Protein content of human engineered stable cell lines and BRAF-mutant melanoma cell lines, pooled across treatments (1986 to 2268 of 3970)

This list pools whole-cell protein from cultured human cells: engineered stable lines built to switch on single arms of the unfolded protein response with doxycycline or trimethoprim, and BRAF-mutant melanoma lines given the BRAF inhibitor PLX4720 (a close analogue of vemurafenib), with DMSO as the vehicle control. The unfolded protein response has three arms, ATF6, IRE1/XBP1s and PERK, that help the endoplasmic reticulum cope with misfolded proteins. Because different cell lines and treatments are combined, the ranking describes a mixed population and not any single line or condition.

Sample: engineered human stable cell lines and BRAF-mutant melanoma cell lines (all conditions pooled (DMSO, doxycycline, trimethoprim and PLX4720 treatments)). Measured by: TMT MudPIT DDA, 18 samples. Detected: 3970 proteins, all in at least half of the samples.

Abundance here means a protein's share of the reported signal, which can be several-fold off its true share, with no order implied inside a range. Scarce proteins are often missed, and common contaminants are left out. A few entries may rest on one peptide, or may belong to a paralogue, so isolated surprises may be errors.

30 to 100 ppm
- AAK1 (AP2-associated protein kinase 1)
- ACADSB (Short/branched chain specific acyl-CoA dehydrogenase, mitochondrial)
- ADO (2-aminoethanethiol dioxygenase)
- AFF4 (AF4/FMR2 family member 4)
- AGL (Glycogen debranching enzyme)
- ALDH4A1 (Delta-1-pyrroline-5-carboxylate dehydrogenase, mitochondrial)
- ANKLE2 (Ankyrin repeat and LEM domain-containing protein 2)
- AP1G1 (AP-1 complex subunit gamma-1)
- AP2A2 (AP-2 complex subunit alpha-2)
- ARF4 (ADP-ribosylation factor 4)
- ARFGEF1 (Brefeldin A-inhibited guanine nucleotide-exchange protein 1)
- ARHGAP1 (Rho GTPase-activating protein 1)
- ARL3 (ADP-ribosylation factor-like protein 3)
- ARL6IP4 (ADP-ribosylation factor-like protein 6-interacting protein 4)
- ASH2L (Set1/Ash2 histone methyltransferase complex subunit ASH2)
- ASRGL1 (Isoaspartyl peptidase/L-asparaginase)
- ATL2 (Atlastin-2)
- ATP5PF (ATP synthase peripheral stalk subunit F6, mitochondrial)
- ATP6AP1 (V-type proton ATPase subunit S1)
- ATP6V0A1 (V-type proton ATPase 116 kDa subunit a 1)
- ATP6V1G1 (V-type proton ATPase subunit G 1)
- ATRX (Transcriptional regulator ATRX)
- BICD2 (Protein bicaudal D homolog 2)
- BTAF1 (TATA-binding protein-associated factor 172)
- CAPN11 (Calpain-11)
- CAPNS1 (Calpain small subunit 1)
- CCDC22 (Coiled-coil domain-containing protein 22)
- CCDC43 (Coiled-coil domain-containing protein 43)
- CCNB1 (G2/mitotic-specific cyclin-B1)
- CCNH (Cyclin-H)
- CCZ1B (Vacuolar fusion protein CCZ1 homolog B)
- CDCA3 (Cell division cycle-associated protein 3)
- CDK9 (Cyclin-dependent kinase 9)
- CEMIP2 (Cell surface hyaluronidase CEMIP2)
- CEP131 (Centrosomal protein of 131 kDa)
- CEP41 (Centrosomal protein of 41 kDa)
- CFAP298 (Cilia- and flagella-associated protein 298)
- CFL2 (Cofilin-2)
- CHLSN (Protein cholesin)
- CHRAC1 (Chromatin accessibility complex protein 1)
- CLCC1 (Chloride channel CLIC-like protein 1)
- CLPTM1 (Putative lipid scramblase CLPTM1)
- COIL (Coilin)
- COMT (Catechol O-methyltransferase)
- COPS8 (COP9 signalosome complex subunit 8)
- COTL1 (Coactosin-like protein)
- COX17 (Cytochrome c oxidase copper chaperone)
- CRELD2 (Protein disulfide isomerase CRELD2)
- CRK (Adapter molecule crk)
- CTH (Cystathionine gamma-lyase)
- CUSTOS (Protein CUSTOS)
- CYB5A (Cytochrome b5)
- CYB5B (Cytochrome b5 type B)
- DAD1 (Dolichyl-diphosphooligosaccharide--protein glycosyltransferase subunit DAD1)
- DARS2 (Aspartate--tRNA ligase, mitochondrial)
- DDAH1 (N(G),N(G)-dimethylarginine dimethylaminohydrolase 1)
- DDI2 (Protein DDI1 homolog 2)
- DDX19B (ATP-dependent RNA helicase DDX19B)
- DHCR24 (Delta(24)-sterol reductase)
- DHX36 (ATP-dependent DNA/RNA helicase DHX36)
- DHX57 (Putative ATP-dependent RNA helicase DHX57)
- DICER1 (Endoribonuclease Dicer)
- DKC1 (H/ACA ribonucleoprotein complex subunit DKC1)
- DNAJC1 (DnaJ homolog subfamily C member 1)
- DPH5 (Diphthine methyl ester synthase)
- EARS2 (Nondiscriminating glutamyl-tRNA synthetase EARS2, mitochondrial)
- ECH1 (Delta(3,5)-Delta(2,4)-dienoyl-CoA isomerase, mitochondrial)
- EFL1 (Elongation factor-like GTPase 1)
- EHMT2 (Histone-lysine N-methyltransferase EHMT2)
- EIF1AD (Probable RNA-binding protein EIF1AD)
- EIF2D (Eukaryotic translation initiation factor 2D)
- EMC10 (ER membrane protein complex subunit 10)
- EPHX1 (Epoxide hydrolase 1)
- ERGIC3 (Endoplasmic reticulum-Golgi intermediate compartment protein 3)
- ERICH5 (Glutamate-rich protein 5)
- ERLIN1 (Erlin-1)
- EXOC5 (Exocyst complex component 5)
- FAM114A2 (Protein FAM114A2)
- FAM133B (Protein FAM133B)
- FAM177A1 (Protein FAM177A1)
- FAM241A (Uncharacterized protein FAM241A)
- FECH (Ferrochelatase, mitochondrial)
- FERMT2 (Fermitin family homolog 2)
- GEMIN2 (Gem-associated protein 2)
- GEMIN6 (Gem-associated protein 6)
- GFUS (GDP-L-fucose synthase)
- GID8 (Glucose-induced degradation protein 8 homolog)
- GLDC (Glycine dehydrogenase (decarboxylating), mitochondrial)
- GLG1 (Golgi apparatus protein 1)
- GMPR2 (GMP reductase 2)
- GNAS (Guanine nucleotide-binding protein G(s) subunit alpha isoforms XLas)
- GOLGA3 (Golgin subfamily A member 3)
- GPATCH8 (G patch domain-containing protein 8)
- GPX1 (Glutathione peroxidase 1)
- GSK3A (Glycogen synthase kinase-3 alpha)
- GSN (Gelsolin)
- HACD3 (Very-long-chain (3R)-3-hydroxyacyl-CoA dehydratase 3)
- HACL1 (2-hydroxyacyl-CoA lyase 1)
- HAGH (Hydroxyacylglutathione hydrolase, mitochondrial)
- HDAC6 (Protein deacetylase HDAC6)
- HEATR3 (HEAT repeat-containing protein 3)
- HEBP1 (Heme-binding protein 1)
- HEXA (Beta-hexosaminidase subunit alpha)
- HGH1 (Protein HGH1 homolog)
- HHIPL2 (HHIP-like protein 2)
- HIBCH (3-hydroxyisobutyryl-CoA hydrolase, mitochondrial)
- HMGB1 (High mobility group protein B1)
- HMGN3 (High mobility group nucleosome-binding domain-containing protein 3)
- HOOK1 (Protein Hook homolog 1)
- HSD17B12 (Very-long-chain 3-oxoacyl-CoA reductase)
- ILVBL (2-hydroxyacyl-CoA lyase 2)
- IRF2BP1 (Interferon regulatory factor 2-binding protein 1)
- ITSN1 (Intersectin-1)
- KDELR2 (ER lumen protein-retaining receptor 2)
- KIF20B (Kinesin-like protein KIF20B)
- KNSTRN (Small kinetochore-associated protein)
- KPNA4 (Importin subunit alpha-3)
- LBR (Delta(14)-sterol reductase LBR)
- LCMT1 (Leucine carboxyl methyltransferase 1)
- LIN28B (Protein lin-28 homolog B)
- LNPK (Endoplasmic reticulum junction formation protein lunapark)
- LSS (Lanosterol synthase)
- LUZP1 (Leucine zipper protein 1)
- MED4 (Mediator of RNA polymerase II transcription subunit 4)
- METTL13 (eEF1A lysine and N-terminal methyltransferase)
- MFAP1 (Microfibrillar-associated protein 1)
- MMTAG2 (Multiple myeloma tumor-associated protein 2)
- MMUT (Methylmalonyl-CoA mutase, mitochondrial)
- MOB4 (MOB-like protein phocein)
- MPRIP (Myosin phosphatase Rho-interacting protein)
- MPST (3-mercaptopyruvate sulfurtransferase)
- MRPL3 (Large ribosomal subunit protein uL3m)
- MRPL37 (Large ribosomal subunit protein mL37)
- MRPL54 (Large ribosomal subunit protein mL54)
- MRPL57 (Large ribosomal subunit protein mL63)
- MRPL9 (Large ribosomal subunit protein bL9m)
- MRPS28 (Small ribosomal subunit protein bS1m)
- MRPS35 (Small ribosomal subunit protein mS35)
- MTA3 (Metastasis-associated protein MTA3)
- NCDN (Neurochondrin)
- NCOA5 (Nuclear receptor coactivator 5)
- NDUFA12 (NADH dehydrogenase [ubiquinone] 1 alpha subcomplex subunit 12)
- NDUFB4 (NADH dehydrogenase [ubiquinone] 1 beta subcomplex subunit 4)
- NHLRC2 (NHL repeat-containing protein 2)
- NIBAN1 (Protein Niban 1)
- NIF3L1 (NIF3-like protein 1)
- NIPSNAP1 (Protein NipSnap homolog 1)
- NKAP (NF-kappa-B-activating protein)
- NME3 (Nucleoside diphosphate kinase 3)
- NOC2L (Nucleolar complex protein 2 homolog)
- NRBP1 (Nuclear receptor-binding protein)
- NSRP1 (Nuclear speckle splicing regulatory protein 1)
- NUP188 (Nucleoporin NUP188)
- NXN (Nucleoredoxin)
- OS9 (Protein OS-9)
- OSGEP (tRNA N6-adenosine threonylcarbamoyltransferase)
- OTUD5 (OTU domain-containing protein 5)
- OXA1L (Mitochondrial inner membrane protein OXA1L)
- PAIP2 (Polyadenylate-binding protein-interacting protein 2)
- PAK1 (Serine/threonine-protein kinase PAK 1)
- PAPSS1 (Bifunctional 3'-phosphoadenosine 5'-phosphosulfate synthase 1)
- PAPSS2 (Bifunctional 3'-phosphoadenosine 5'-phosphosulfate synthase 2)
- PCYT1A (Choline-phosphate cytidylyltransferase A)
- PDCL3 (Phosducin-like protein 3)
- PDE4DIP (Myomegalin)
- PDS5B (Sister chromatid cohesion protein PDS5 homolog B)
- PEF1 (Peflin)
- PELP1 (Proline-, glutamic acid- and leucine-rich protein 1)
- PEX19 (Peroxisomal biogenesis factor 19)
- PHF3 (PHD finger protein 3)
- PIH1D1 (PIH1 domain-containing protein 1)
- PIK3C2A (Phosphatidylinositol 4-phosphate 3-kinase C2 domain-containing subunit alpha)
- PITHD1 (PITH domain-containing protein 1)
- PLOD3 (Multifunctional procollagen lysine hydroxylase and glycosyltransferase LH3)
- PLP2 (Proteolipid protein 2)
- PLPBP (Pyridoxal phosphate homeostasis protein)
- PMM2 (Phosphomannomutase 2)
- POLE4 (DNA polymerase epsilon subunit 4)
- POLR1E (DNA-directed RNA polymerase I subunit RPA49)
- PPME1 (Protein phosphatase methylesterase 1)
- PPP1CC (Serine/threonine-protein phosphatase PP1-gamma catalytic subunit)
- PPP2R2A (Serine/threonine-protein phosphatase 2A 55 kDa regulatory subunit B alpha isoform)
- PPP6R1 (Serine/threonine-protein phosphatase 6 regulatory subunit 1)
- PRIM2 (DNA primase large subunit)
- PRKAR1A (cAMP-dependent protein kinase type I-alpha regulatory subunit)
- PRKRIP1 (PRKR-interacting protein 1)
- PRPF4 (U4/U6 small nuclear ribonucleoprotein Prp4)
- PRRC2B (Protein PRRC2B)
- PSME2 (Proteasome activator complex subunit 2)
- PSMF1 (Proteasome inhibitor PI31 subunit)
- PSMG2 (Proteasome assembly chaperone 2)
- PSPH (Phosphoserine phosphatase)
- PTPA (Serine/threonine-protein phosphatase 2A activator)
- PTTG1IP (Pituitary tumor-transforming gene 1 protein-interacting protein)
- PUS1 (Pseudouridylate synthase 1 homolog)
- PUS7 (Pseudouridylate synthase 7 homolog)
- PYCR1 (Pyrroline-5-carboxylate reductase 1, mitochondrial)
- PYGB (Glycogen phosphorylase, brain form)
- RAB11FIP1 (Rab11 family-interacting protein 1)
- RAB32 (Ras-related protein Rab-32)
- RABAC1 (Prenylated Rab acceptor protein 1)
- RABGEF1 (Rab5 GDP/GTP exchange factor)
- RABGGTB (Geranylgeranyl transferase type-2 subunit beta)
- RAD51AP1 (RAD51-associated protein 1)
- RAMAC (RNA guanine-N7 methyltransferase activating subunit)
- RANBP9 (Ran-binding protein 9)
- RAP1A (Ras-related protein Rap-1A)
- RBM20 (RNA-binding protein 20)
- RBM34 (RNA-binding protein 34)
- RCOR1 (REST corepressor 1)
- RDH13 (Retinol dehydrogenase 13)
- RELCH (RAB11-binding protein RELCH)
- RNF114 (E3 ubiquitin-protein ligase RNF114)
- RNPS1 (RNA-binding protein with serine-rich domain 1)
- RPP38 (Ribonuclease P protein subunit p38)
- RPRD2 (Regulation of nuclear pre-mRNA domain-containing protein 2)
- RSRC2 (Arginine/serine-rich coiled-coil protein 2)
- RTF2 (Replication termination factor 2)
- SAAL1 (Protein SAAL1)
- SAP130 (Histone deacetylase complex subunit SAP130)
- SARS2 (Serine--tRNA ligase, mitochondrial)
- SCAF8 (SR-related and CTD-associated factor 8)
- SCAMP2 (Secretory carrier-associated membrane protein 2)
- SCYL2 (SCY1-like protein 2)
- SEC61A1 (Protein transport protein Sec61 subunit alpha isoform 1)
- SEC61B (Protein transport protein Sec61 subunit beta)
- SETD3 (Actin-histidine N-methyltransferase)
- SLC15A4 (Solute carrier family 15 member 4)
- SMNDC1 (Survival of motor neuron-related-splicing factor 30)
- SNRPC (U1 small nuclear ribonucleoprotein C)
- SNRPF (Small nuclear ribonucleoprotein F)
- SNRPG (Small nuclear ribonucleoprotein G)
- SNX27 (Sorting nexin-27)
- SNX5 (Sorting nexin-5)
- SPC25 (Kinetochore protein Spc25)
- SPCS3 (Signal peptidase complex subunit 3)
- SRSF9 (Serine/arginine-rich splicing factor 9)
- SS18 (Protein SSXT)
- STRBP (Spermatid perinuclear RNA-binding protein)
- STRN (Striatin)
- TAB2 (TGF-beta-activated kinase 1 and MAP3K7-binding protein 2)
- TARS2 (Threonine--tRNA ligase, mitochondrial)
- TCEAL1 (Transcription elongation factor A protein-like 1)
- TERF2IP (Telomeric repeat-binding factor 2-interacting protein 1)
- TFIP11 (Tuftelin-interacting protein 11)
- THOC7 (THO complex subunit 7)
- THUMPD3 (tRNA (guanine(6)-N(2))-methyltransferase THUMP3)
- TIA1 (Cytotoxic granule associated RNA binding protein TIA1)
- TIMELESS (Protein timeless homolog)
- TIMM9 (Mitochondrial import inner membrane translocase subunit Tim9)
- TMEM87A (Transmembrane protein 87A)
- TMF1 (TATA element modulatory factor)
- TOMM20 (Mitochondrial import receptor subunit TOM20 homolog)
- TP53BP1 (TP53-binding protein 1)
- TP53BP2 (Apoptosis-stimulating of p53 protein 2)
- TPM1 (Tropomyosin alpha-1 chain)
- TRAPPC1 (Trafficking protein particle complex subunit 1)
- TRIP13 (Pachytene checkpoint protein 2 homolog)
- TTC14 (Tetratricopeptide repeat protein 14)
- TWF2 (Twinfilin-2)
- UBE2S (Ubiquitin-conjugating enzyme E2 S)
- UBLCP1 (Ubiquitin-like domain-containing CTD phosphatase 1)
- UBR5 (E3 ubiquitin-protein ligase UBR5)
- UBR7 (Putative E3 ubiquitin-protein ligase UBR7)
- UBXN4 (UBX domain-containing protein 4)
- UCHL3 (Ubiquitin carboxyl-terminal hydrolase isozyme L3)
- UGDH (UDP-glucose 6-dehydrogenase)
- UROD (Uroporphyrinogen decarboxylase)
- VTI1B (Vesicle transport through interaction with t-SNAREs homolog 1B)
- WASH2P (WAS protein family homolog 2)
- WDR44 (WD repeat-containing protein 44)
- WFS1 (Wolframin)
- XPOT (Exportin-T)
- ZC3H11A (Zinc finger CCCH domain-containing protein 11A)
- ZCCHC8 (Zinc finger CCHC domain-containing protein 8)
- ZDHHC5 (Palmitoyltransferase ZDHHC5)
- ZFAND5 (AN1-type zinc finger protein 5)
- ZFAND6 (AN1-type zinc finger protein 6)
- ZMYND8 (MYND-type zinc finger-containing chromatin reader ZMYND8)
- ZNF326 (DBIRD complex subunit ZNF326)
- ZNF428 (Zinc finger protein 428)
- ZNF622 (Cytoplasmic 60S subunit biogenesis factor ZNF622)
- ZNF787 (Zinc finger protein 787)